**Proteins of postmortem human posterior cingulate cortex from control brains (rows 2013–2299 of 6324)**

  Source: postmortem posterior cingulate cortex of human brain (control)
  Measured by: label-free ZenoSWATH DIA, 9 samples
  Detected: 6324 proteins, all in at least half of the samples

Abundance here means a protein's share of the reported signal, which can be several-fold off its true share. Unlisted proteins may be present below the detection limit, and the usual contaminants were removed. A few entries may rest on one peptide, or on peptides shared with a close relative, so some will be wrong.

| Rank | Symbol | Protein name | Amount (ppm) |
| --- | --- | --- | --- |
| 2013 | DEGS1 | Sphingolipid delta(4)-desaturase DES1 | 59 |
| 2014 | NMT1 | Glycylpeptide N-tetradecanoyltransferase 1 | 59 |
| 2015 | HNRNPA0 | Heterogeneous nuclear ribonucleoprotein A0 | 59 |
| 2016 | PAIP1 | Polyadenylate-binding protein-interacting protein 1 | 59 |
| 2017 | RPS6 | Small ribosomal subunit protein eS6 | 59 |
| 2018 | CSPG5 | Chondroitin sulfate proteoglycan 5 | 59 |
| 2019 | ARHGDIB | Rho GDP-dissociation inhibitor 2 | 59 |
| 2020 | MPP1 | 55 kDa erythrocyte membrane protein | 59 |
| 2021 | NEO1 | Neogenin | 59 |
| 2022 | DMWD | Dystrophia myotonica WD repeat-containing protein | 59 |
| 2023 | EXOC8 | Exocyst complex component 8 | 59 |
| 2024 | AIP | AH receptor-interacting protein | 59 |
| 2025 | ADIRF | Adipogenesis regulatory factor | 59 |
| 2026 | PRKAA1 | 5'-AMP-activated protein kinase catalytic subunit alpha-1 | 59 |
| 2027 | RNPEP | Aminopeptidase B | 59 |
| 2028 | ADAM11 | Disintegrin and metalloproteinase domain-containing protein 11 | 59 |
| 2029 | LASP1 | LIM and SH3 domain protein 1 | 58 |
| 2030 | EHD2 | EH domain-containing protein 2 | 58 |
| 2031 | GBE1 | 1,4-alpha-glucan-branching enzyme | 58 |
| 2032 | UFD1 | Ubiquitin recognition factor in ER-associated degradation protein 1 | 58 |
| 2033 | PHACTR1 | Phosphatase and actin regulator 1 | 58 |
| 2034 | GUCY1A2 | Guanylate cyclase soluble subunit alpha-2 | 58 |
| 2035 | FN1 | Fibronectin | 58 |
| 2036 | ANXA3 | Annexin A3 | 58 |
| 2037 | GRIPAP1 | GRIP1-associated protein 1 | 58 |
| 2038 | LRRC40 | Leucine-rich repeat-containing protein 40 | 58 |
| 2039 | NDUFAF4 | NADH dehydrogenase [ubiquinone] 1 alpha subcomplex assembly factor 4 | 58 |
| 2040 | EMC1 | ER membrane protein complex subunit 1 | 58 |
| 2041 | SLC30A9 | Proton-coupled zinc antiporter SLC30A9, mitochondrial | 58 |
| 2042 | MOB1B/MOB1A | MOB kinase activator 1B | 58 |
| 2043 | ITPK1 | Inositol-tetrakisphosphate 1-kinase | 58 |
| 2044 | SCP2 | Sterol carrier protein 2 | 58 |
| 2045 | CHMP3 | Charged multivesicular body protein 3 | 58 |
| 2046 | GART | Trifunctional purine biosynthetic protein adenosine-3 | 58 |
| 2047 | PEX14 | Peroxisomal membrane protein PEX14 | 58 |
| 2048 | DNAJA4 | DnaJ homolog subfamily A member 4 | 58 |
| 2049 | ANKFY1 | Rabankyrin-5 | 57 |
| 2050 | APOOL | MICOS complex subunit MIC27 | 57 |
| 2051 | MTX1 | Metaxin-1 | 57 |
| 2052 | OSTF1 | Osteoclast-stimulating factor 1 | 57 |
| 2053 | FAM171B | Protein FAM171B | 57 |
| 2054 | RRAGC | Ras-related GTP-binding protein C | 57 |
| 2055 | FAM185A | Protein FAM185A | 57 |
| 2056 | SEMA4D | Semaphorin-4D | 57 |
| 2057 | MARK1 | Serine/threonine-protein kinase MARK1 | 57 |
| 2058 | CELF2 | CUGBP Elav-like family member 2 | 57 |
| 2059 | ABCE1 | ATP-binding cassette sub-family E member 1 | 57 |
| 2060 | DGKA | Diacylglycerol kinase alpha | 57 |
| 2061 | CAVIN1 | Caveolae-associated protein 1 | 57 |
| 2062 | PPFIA2 | Liprin-alpha-2 | 57 |
| 2063 | FKBP3 | Peptidyl-prolyl cis-trans isomerase FKBP3 | 57 |
| 2064 | OSBP | Oxysterol-binding protein 1 | 57 |
| 2065 | MRPS27 | Small ribosomal subunit protein mS27 | 57 |
| 2066 | GLIPR2 | Golgi-associated plant pathogenesis-related protein 1 | 57 |
| 2067 | TARDBP | TAR DNA-binding protein 43 | 57 |
| 2068 | EFR3B | Protein EFR3 homolog B | 57 |
| 2069 | SMAP2 | Stromal membrane-associated protein 2 | 57 |
| 2070 | CADPS2 | Calcium-dependent secretion activator 2 | 57 |
| 2071 | NGEF | Ephexin-1 | 57 |
| 2072 | BMERB1 | bMERB domain-containing protein 1 | 57 |
| 2073 | RAB1B | Ras-related protein Rab-1B | 57 |
| 2074 | TBC1D17 | TBC1 domain family member 17 | 56 |
| 2075 | TRIM36 | E3 ubiquitin-protein ligase TRIM36 | 56 |
| 2076 | GNG5B/GNG5 | Guanine nucleotide-binding protein G(I)/G(S)/G(O) subunit gamma-5B | 56 |
| 2077 | ACADS | Short-chain specific acyl-CoA dehydrogenase, mitochondrial | 56 |
| 2078 | PTBP2 | Polypyrimidine tract-binding protein 2 | 56 |
| 2079 | RAB2B | Ras-related protein Rab-2B | 56 |
| 2080 | EIF3I | Eukaryotic translation initiation factor 3 subunit I | 56 |
| 2081 | EIF3K | Eukaryotic translation initiation factor 3 subunit K | 56 |
| 2082 | SNX5 | Sorting nexin-5 | 56 |
| 2083 | RASGRF2 | Ras-specific guanine nucleotide-releasing factor 2 | 56 |
| 2084 | SNX4 | Sorting nexin-4 | 56 |
| 2085 | RGS6 | Regulator of G-protein signaling 6 | 56 |
| 2086 | EEA1 | Early endosome antigen 1 | 56 |
| 2087 | BPGM | Bisphosphoglycerate mutase | 56 |
| 2088 | MT-ND5 | NADH-ubiquinone oxidoreductase chain 5 | 56 |
| 2089 | PPM1F | Protein phosphatase 1F | 56 |
| 2090 | SNX12 | Sorting nexin-12 | 56 |
| 2091 | MYL12B/MYL12A | Myosin regulatory light chain 12B | 56 |
| 2092 | CCS | Copper chaperone for superoxide dismutase | 56 |
| 2093 | RANGAP1 | Ran GTPase-activating protein 1 | 56 |
| 2094 | IGKV3D-11/IGKV3-11 | Immunoglobulin kappa variable 3D-11 | 56 |
| 2095 | CLCN6 | H(+)/Cl(-) exchange transporter 6 | 55 |
| 2096 | DCUN1D1 | DCN1-like protein 1 | 55 |
| 2097 | SEC23B | Protein transport protein Sec23B | 55 |
| 2098 | NDUFA8 | NADH dehydrogenase [ubiquinone] 1 alpha subcomplex subunit 8 | 55 |
| 2099 | CAV1 | Caveolin-1 | 55 |
| 2100 | CCNY | Cyclin-Y | 55 |
| 2101 | NOMO1 | BOS complex subunit NOMO1 | 55 |
| 2102 | MARK4 | MAP/microtubule affinity-regulating kinase 4 | 55 |
| 2103 | VPS45 | Vacuolar protein sorting-associated protein 45 | 55 |
| 2104 | POSTN | Periostin | 55 |
| 2105 | CUL1 | Cullin-1 | 55 |
| 2106 | EEF1E1 | Eukaryotic translation elongation factor 1 epsilon-1 | 55 |
| 2107 | RAB8B | Ras-related protein Rab-8B | 55 |
| 2108 | GGH | Gamma-glutamyl hydrolase | 55 |
| 2109 | VMA21 | Vacuolar ATPase assembly integral membrane protein VMA21 | 55 |
| 2110 | EVL | Ena/VASP-like protein | 55 |
| 2111 | ADPRS | ADP-ribosylhydrolase ARH3 | 55 |
| 2112 | ARL15 | ADP-ribosylation factor-like protein 15 | 55 |
| 2113 | SLC27A4 | Long-chain fatty acid transport protein 4 | 55 |
| 2114 | CACNG3 | Voltage-dependent calcium channel gamma-3 subunit | 55 |
| 2115 | LPCAT4 | Lysophospholipid acyltransferase LPCAT4 | 55 |
| 2116 | ATP6V1B1 | V-type proton ATPase subunit B, kidney isoform | 55 |
| 2117 | STX4 | Syntaxin-4 | 54 |
| 2118 | ETF1 | Eukaryotic peptide chain release factor subunit 1 | 54 |
| 2119 | USP46 | Ubiquitin carboxyl-terminal hydrolase 46 | 54 |
| 2120 | PMPCA | Mitochondrial-processing peptidase subunit alpha | 54 |
| 2121 | ITPA | Inosine triphosphate pyrophosphatase | 54 |
| 2122 | ICA1 | Islet cell autoantigen 1 | 54 |
| 2123 | NUDT16 | U8 snoRNA-decapping enzyme | 54 |
| 2124 | EIF2B3 | Translation initiation factor eIF2B subunit gamma | 54 |
| 2125 | SERINC1 | Serine incorporator 1 | 54 |
| 2126 | CYFIP1 | Cytoplasmic FMR1-interacting protein 1 | 54 |
| 2127 | COQ5 | 2-methoxy-6-polyprenyl-1,4-benzoquinol methylase, mitochondrial | 54 |
| 2128 | ATL3 | Atlastin-3 | 54 |
| 2129 | MPC1 | Mitochondrial pyruvate carrier 1 | 54 |
| 2130 | SYNPO | Synaptopodin | 54 |
| 2131 | AP1S1 | AP-1 complex subunit sigma-1A | 54 |
| 2132 | SPRYD4 | SPRY domain-containing protein 4 | 54 |
| 2133 | CMTM4 | CKLF-like MARVEL transmembrane domain-containing protein 4 | 54 |
| 2134 | SRRT | Serrate RNA effector molecule homolog | 54 |
| 2135 | ACYP1 | Acylphosphatase-1 | 54 |
| 2136 | KLC2 | Kinesin light chain 2 | 54 |
| 2137 | ACY1 | Aminoacylase-1 | 54 |
| 2138 | CPT1A | Carnitine O-palmitoyltransferase 1, liver isoform | 54 |
| 2139 | FIBP | Acidic fibroblast growth factor intracellular-binding protein | 54 |
| 2140 | GPC1 | Glypican-1 | 54 |
| 2141 | MAGI2 | Membrane-associated guanylate kinase, WW and PDZ domain-containing protein 2 | 54 |
| 2142 | VPS16 | Vacuolar protein sorting-associated protein 16 homolog | 54 |
| 2143 | RAB33A | Ras-related protein Rab-33A | 54 |
| 2144 | UCHL5 | Ubiquitin carboxyl-terminal hydrolase isozyme L5 | 53 |
| 2145 | ABCC5 | ATP-binding cassette sub-family C member 5 | 53 |
| 2146 | EIF2AK2 | Interferon-induced, double-stranded RNA-activated protein kinase | 53 |
| 2147 | RPS6KA2 | Ribosomal protein S6 kinase alpha-2 | 53 |
| 2148 | SEC62 | Translocation protein SEC62 | 53 |
| 2149 | ISYNA1 | Inositol-3-phosphate synthase 1 | 53 |
| 2150 | ECI1 | Enoyl-CoA delta isomerase 1, mitochondrial | 53 |
| 2151 | TM9SF2 | Transmembrane 9 superfamily member 2 | 53 |
| 2152 | GRIN2A | Glutamate receptor ionotropic, NMDA 2A | 53 |
| 2153 | TMEM160 | Transmembrane protein 160 | 53 |
| 2154 | COL4A3 | Collagen alpha-3(IV) chain | 53 |
| 2155 | AGFG1 | Arf-GAP domain and FG repeat-containing protein 1 | 53 |
| 2156 | IGBP1 | Immunoglobulin-binding protein 1 | 53 |
| 2157 | MPC2 | Mitochondrial pyruvate carrier 2 | 53 |
| 2158 | PTRHD1 | Putative peptidyl-tRNA hydrolase PTRHD1 | 53 |
| 2159 | RPS11 | Small ribosomal subunit protein uS17 | 53 |
| 2160 | SRSF1 | Serine/arginine-rich splicing factor 1 | 53 |
| 2161 | SIPA1 | Signal-induced proliferation-associated protein 1 | 53 |
| 2162 | KALRN | Kalirin | 53 |
| 2163 | BRAT1 | Integrator complex assembly factor BRAT1 | 53 |
| 2164 | KATNAL1 | Katanin p60 ATPase-containing subunit A-like 1 | 53 |
| 2165 | PRDX4 | Peroxiredoxin-4 | 53 |
| 2166 | TRA2B | Transformer-2 protein homolog beta | 53 |
| 2167 | TCERG1 | Transcription elongation regulator 1 | 53 |
| 2168 | FLNB | Filamin-B | 53 |
| 2169 | RIMBP2 | RIMS-binding protein 2 | 53 |
| 2170 | RAB24 | Ras-related protein Rab-24 | 53 |
| 2171 | VPS13C | Intermembrane lipid transfer protein VPS13C | 53 |
| 2172 | GFPT1 | Glutamine--fructose-6-phosphate aminotransferase [isomerizing] 1 | 52 |
| 2173 | CAPG | Macrophage-capping protein | 52 |
| 2174 | TTR | Transthyretin | 52 |
| 2175 | IPO7 | Importin-7 | 52 |
| 2176 | LMAN1 | Protein ERGIC-53 | 52 |
| 2177 | FEN1 | Flap endonuclease 1 | 52 |
| 2178 | GFM1 | Elongation factor G, mitochondrial | 52 |
| 2179 | TRIM9 | E3 ubiquitin-protein ligase TRIM9 | 52 |
| 2180 | F8A1 | 40-kDa huntingtin-associated protein | 52 |
| 2181 | WDR44 | WD repeat-containing protein 44 | 52 |
| 2182 | AIMP2 | Aminoacyl tRNA synthase complex-interacting multifunctional protein 2 | 52 |
| 2183 | TOMM22 | Mitochondrial import receptor subunit TOM22 homolog | 52 |
| 2184 | CBR3 | Carbonyl reductase [NADPH] 3 | 52 |
| 2185 | UBQLN1 | Ubiquilin-1 | 52 |
| 2186 | FAM114A2 | Protein FAM114A2 | 52 |
| 2187 | DPM1 | Dolichol-phosphate mannosyltransferase subunit 1 | 52 |
| 2188 | PLEKHA1 | Pleckstrin homology domain-containing family A member 1 | 52 |
| 2189 | KHSRP | Far upstream element-binding protein 2 | 52 |
| 2190 | ATAD3B | ATPase family AAA domain-containing protein 3B | 52 |
| 2191 | WDR82 | WD repeat-containing protein 82 | 52 |
| 2192 | RPTOR | Regulatory-associated protein of mTOR | 52 |
| 2193 | ADAR | Double-stranded RNA-specific adenosine deaminase | 52 |
| 2194 | DSTYK | Dual serine/threonine and tyrosine protein kinase | 51 |
| 2195 | NUP155 | Nuclear pore complex protein Nup155 | 51 |
| 2196 | SUB1 | Activated RNA polymerase II transcriptional coactivator p15 | 51 |
| 2197 | TACC1 | Transforming acidic coiled-coil-containing protein 1 | 51 |
| 2198 | OSCP1 | Protein OSCP1 | 51 |
| 2199 | UGGT1 | UDP-glucose:glycoprotein glucosyltransferase 1 | 51 |
| 2200 | BSCL2 | Seipin | 51 |
| 2201 | RPN2 | Dolichyl-diphosphooligosaccharide--protein glycosyltransferase subunit 2 | 51 |
| 2202 | GHITM | Growth hormone-inducible transmembrane protein | 51 |
| 2203 | COMT | Catechol O-methyltransferase | 51 |
| 2204 | FER | Tyrosine-protein kinase Fer | 51 |
| 2205 | FAM120A | Constitutive coactivator of PPAR-gamma-like protein 1 | 51 |
| 2206 | PRKAR1B | cAMP-dependent protein kinase type I-beta regulatory subunit | 51 |
| 2207 | CRELD1 | Protein disulfide isomerase CRELD1 | 51 |
| 2208 | TJP1 | Tight junction protein 1 | 51 |
| 2209 | CALB1 | Calbindin | 51 |
| 2210 | STUB1 | E3 ubiquitin-protein ligase CHIP | 51 |
| 2211 | HDGFL3 | Hepatoma-derived growth factor-related protein 3 | 51 |
| 2212 | BCAM | Basal cell adhesion molecule | 51 |
| 2213 | ARR3 | Arrestin-C | 51 |
| 2214 | KPNA4 | Importin subunit alpha-3 | 51 |
| 2215 | CPNE4 | Copine-4 | 51 |
| 2216 | AGAP1 | Arf-GAP with GTPase, ANK repeat and PH domain-containing protein 1 | 51 |
| 2217 | WDR41 | WD repeat-containing protein 41 | 51 |
| 2218 | MFSD6 | Major facilitator superfamily domain-containing protein 6 | 51 |
| 2219 | RTN4RL2 | Reticulon-4 receptor-like 2 | 51 |
| 2220 | OCRL | Inositol polyphosphate 5-phosphatase OCRL | 51 |
| 2221 | SLC2A13 | Proton myo-inositol cotransporter | 51 |
| 2222 | PNP | Purine nucleoside phosphorylase | 51 |
| 2223 | GLG1 | Golgi apparatus protein 1 | 51 |
| 2224 | PDE12 | 2',5'-phosphodiesterase 12 | 51 |
| 2225 | TSG101 | Tumor susceptibility gene 101 protein | 51 |
| 2226 | VPS52 | Vacuolar protein sorting-associated protein 52 homolog | 51 |
| 2227 | INPP1 | Inositol polyphosphate 1-phosphatase | 51 |
| 2228 | SORBS2 | Sorbin and SH3 domain-containing protein 2 | 50 |
| 2229 | DNAJB11 | DnaJ homolog subfamily B member 11 | 50 |
| 2230 | KCND3 | A-type voltage-gated potassium channel KCND3 | 50 |
| 2231 | CPNE1 | Copine-1 | 50 |
| 2232 | IGHV4-34 | Immunoglobulin heavy variable 4-34 | 50 |
| 2233 | RABGAP1 | Rab GTPase-activating protein 1 | 50 |
| 2234 | RNF17 | RING finger protein 17 | 50 |
| 2235 | SERPINB1 | Leukocyte elastase inhibitor | 50 |
| 2236 | TNC | Tenascin | 50 |
| 2237 | ELMO2 | Engulfment and cell motility protein 2 | 50 |
| 2238 | ERGIC1 | Endoplasmic reticulum-Golgi intermediate compartment protein 1 | 50 |
| 2239 | QPRT | Nicotinate-nucleotide pyrophosphorylase [carboxylating] | 50 |
| 2240 | MYEF2 | Myelin expression factor 2 | 50 |
| 2241 | SNRPA | U1 small nuclear ribonucleoprotein A | 50 |
| 2242 | CLDND1 | Claudin domain-containing protein 1 | 50 |
| 2243 | FGF1 | Fibroblast growth factor 1 | 50 |
| 2244 | GRIA1 | Glutamate receptor 1 | 50 |
| 2245 | SHISA4 | Protein shisa-4 | 50 |
| 2246 | EIF4G3 | Eukaryotic translation initiation factor 4 gamma 3 | 50 |
| 2247 | CNKSR2 | Connector enhancer of kinase suppressor of ras 2 | 50 |
| 2248 | MTAP | S-methyl-5'-thioadenosine phosphorylase | 50 |
| 2249 | TPM4 | Tropomyosin alpha-4 chain | 50 |
| 2250 | GAPVD1 | GTPase-activating protein and VPS9 domain-containing protein 1 | 50 |
| 2251 | DBNL | Drebrin-like protein | 50 |
| 2252 | EXOC7 | Exocyst complex component 7 | 50 |
| 2253 | RAPGEF2 | Rap guanine nucleotide exchange factor 2 | 50 |
| 2254 | PCYOX1L | Prenylcysteine oxidase 1-like | 50 |
| 2255 | ACOX1 | Peroxisomal acyl-coenzyme A oxidase 1 | 50 |
| 2256 | STRN | Striatin | 50 |
| 2257 | PTGR3 | Prostaglandin reductase 3 | 50 |
| 2258 | OGN | Mimecan | 49 |
| 2259 | PPP1R12A | Protein phosphatase 1 regulatory subunit 12A | 49 |
| 2260 | LDHAL6B | L-lactate dehydrogenase A-like 6B | 49 |
| 2261 | THOP1 | Thimet oligopeptidase | 49 |
| 2262 | PPP1R9A | Neurabin-1 | 49 |
| 2263 | SAFB | Scaffold attachment factor B1 | 49 |
| 2264 | ECHDC1 | Ethylmalonyl-CoA decarboxylase | 49 |
| 2265 | SNRPB | Small nuclear ribonucleoprotein-associated proteins B and B' | 49 |
| 2266 | GFOD1 | Glucose-fructose oxidoreductase domain-containing protein 1 | 49 |
| 2267 | METTL26 | Methyltransferase-like 26 | 49 |
| 2268 | HDAC11 | Histone deacetylase 11 | 49 |
| 2269 | CTPS1 | CTP synthase 1 | 49 |
| 2270 | PABPC3 | Polyadenylate-binding protein 3 | 49 |
| 2271 | RIC8A | Chaperone Ric-8A | 49 |
| 2272 | ARFIP2 | Arfaptin-2 | 49 |
| 2273 | RPL24 | Large ribosomal subunit protein eL24 | 49 |
| 2274 | SRGAP2 | SLIT-ROBO Rho GTPase-activating protein 2 | 49 |
| 2275 | PLXNB1 | Plexin-B1 | 49 |
| 2276 | CALCOCO1 | Calcium-binding and coiled-coil domain-containing protein 1 | 49 |
| 2277 | SLC39A10 | Zinc transporter ZIP10 | 49 |
| 2278 | NEBL | Nebulette | 49 |
| 2279 | HNMT | Histamine N-methyltransferase | 49 |
| 2280 | C4A | Complement C4-A | 49 |
| 2281 | NISCH | Nischarin | 49 |
| 2282 | DDX19A | ATP-dependent RNA helicase DDX19A | 49 |
| 2283 | SLC9A1 | Sodium/hydrogen exchanger 1 | 49 |
| 2284 | ANKMY2 | Ankyrin repeat and MYND domain-containing protein 2 | 49 |
| 2285 | ATAT1 | Alpha-tubulin N-acetyltransferase 1 | 49 |
| 2286 | IGHV3OR16-9 | Immunoglobulin heavy variable 3/OR16-9 (non-functional) | 49 |
| 2287 | LNPK | Endoplasmic reticulum junction formation protein lunapark | 49 |
| 2288 | RGN | Regucalcin | 49 |
| 2289 | TSC22D1 | TSC22 domain family protein 1 | 49 |
| 2290 | ARHGEF6 | Rho guanine nucleotide exchange factor 6 | 49 |
| 2291 | PPAT | Amidophosphoribosyltransferase | 49 |
| 2292 | DARS2 | Aspartate--tRNA ligase, mitochondrial | 49 |
| 2293 | HIP1R | Huntingtin-interacting protein 1-related protein | 49 |
| 2294 | PLCD3 | 1-phosphatidylinositol 4,5-bisphosphate phosphodiesterase delta-3 | 49 |
| 2295 | SNRNP35 | U11/U12 small nuclear ribonucleoprotein 35 kDa protein | 49 |
| 2296 | MACROH2A2 | Core histone macro-H2A.2 | 48 |
| 2297 | RCAN1 | Calcipressin-1 | 48 |
| 2298 | WDFY1 | WD repeat and FYVE domain-containing protein 1 | 48 |
| 2299 | CPT2 | Carnitine O-palmitoyltransferase 2, mitochondrial | 48 |